**Homo sapiens MAPK11 – Mitogen-activated protein kinase 11 [Q15759]**

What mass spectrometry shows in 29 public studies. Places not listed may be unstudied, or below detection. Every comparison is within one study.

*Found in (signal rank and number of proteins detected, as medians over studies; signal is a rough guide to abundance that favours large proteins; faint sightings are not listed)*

• brain [rank 3000 of 6300 (1 study)]
• adrenal gland [rank 3500 of 6300 (1 study)]
• hippocampus [rank 3000 of 4500 (2 studies, 2800 to 3200)]
• Merkel cell carcinoma xenograft tumor (Homo sapiens with Mus musculus) [rank 5100 of 11000 (1 study)]
• endothelial colony forming cells [rank 4600 of 8300 (1 study)]
• temporal cortex [rank 3700 of 5300 (1 study)]
• prefrontal cortex [rank 4700 of 8500 (1 study)]
• white matter [rank 4400 of 6900 (1 study)]
• SH-SY5Y cells [rank 4900 of 7500 (1 study)]
• iPSC-derived neuronal cells [rank 5000 of 7600 (1 study)]
• iPSC-derived dopaminergic neurons [rank 5900 of 8800 (1 study)]

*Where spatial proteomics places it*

• cytosol, including cytoskeleton [HCC827 cells]
• cytosol [iNeurons]

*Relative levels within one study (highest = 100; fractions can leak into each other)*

• HCC1569 cells 100, HCC70 cells 77, SK-BR-3 cells 68, HCC1187 cells 62, down to HCC1954 cells 41
• HCC1419 cells 100, T47D cells 90, HCC1143 cells 71, SUM149PT cells 60, down to HCC38 cells 39
• MDA-MB-468 cells 100, HCC1937 cells 68, HCC2157 cells 60, BT-549 cells 56, down to MDA-MB-231 cells 47
• CCRF-HSB-2 cells 100, PEER cells 51, TALL-104 cells 49, A3 cells 38, down to RPMI-8402 cells 6

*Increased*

• human GSC456 glioblastoma stem cells; YRDC knockdown vs control knockdown, both in high threonine medium: 1.8× (n=4)
• human HCC827 lung adenocarcinoma cells; gefitinib-resistant HCC827/GR vs parental HCC827: quantified only in GR resistant (n=3)
• total lysate of human IMR90 lung fibroblasts; replicative senescent vs proliferative: quantified only in Senescent (n=4)
• day-12 induced neurons derived from human H9 embryonic stem cells; ATG12 knockout vs wild type: 1.3× (n=3)
• human iPSC-derived cells carrying doxycycline-inducible NGN2, cultured feeder-free; day 14 of neuronal induction vs undifferentiated iPSCs: quantified only in Day 14 neurons (n=3)
• human KOLF2.1J iPSCs differentiated into neurons in culture; day 14 of neuronal differentiation vs undifferentiated iPSCs: quantified only in day 14 (n=5)
• human KOLF2.1J iPSCs differentiated into neurons in culture; day 21 of neuronal differentiation vs undifferentiated iPSCs: quantified only in day 21 (n=5)
• human KOLF2.1J iPSCs differentiated into neurons in culture; day 28 of neuronal differentiation vs undifferentiated iPSCs: quantified only in day 28 (n=5)
• human PANC-1 pancreatic cancer cells; RMC-7977 (24 h) vs DMSO: 1.7× (n=3)
• human ReNcell neural stem cells differentiated into neurons; day 3 vs day 0 of neuronal induction, 2D culture: 2.4× (n=2)
• human ReNcell neural stem cells differentiated into neurons; day 8 vs day 0 of neuronal induction, 2D culture: 3.1× (n=2)
• human ReNcell neural stem cells differentiated into neurons; day 18 vs day 0 of neuronal induction, 2D culture: 2.6× (n=2)
• human ReNcell neural stem cells differentiated into neurons; day 8 vs day 0 of neuronal induction, 3D culture: 1.3× (n=2)
• human ReNcell neural stem cells differentiated into neurons; day 18 vs day 0 of neuronal induction, 3D culture: 1.3× (n=2)
• in vitro differentiated human SGBS adipocytes; rosiglitazone vs DMSO (4 days): 1.6× (n=4)
• in vitro differentiated human SGBS adipocytes; 10 µM TBBPS vs DMSO (4 days): 1.6× (n=4)
• in vitro differentiated human SGBS adipocytes; 10 µM TCBPS vs DMSO (4 days): 1.6× (n=4)
• in vitro differentiated human SGBS adipocytes; rosiglitazone vs DMSO (8 days): 1.6× (n=3); this study has 2 more such comparisons
• human SH-SY5Y neuroblastoma cells; differentiated vs undifferentiated, wild type: quantified only in Diff WT (n=3)
• human SH-SY5Y neuroblastoma cells; differentiation for 10 days vs undifferentiated, wild type: 1.7× (n=3)

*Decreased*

• in vitro differentiated human SGBS adipocytes; 10 µM TBBPA vs DMSO (8 days): 1.6× (n=4)

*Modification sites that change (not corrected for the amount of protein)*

• Y182 phosphotyrosine (Q15759): orthotopic xenograft tumours of human HPAF-II pancreatic cancer cells in NSG mice; ETC-159 (56 h) vs vehicle: quantified only in vehicle (n=5)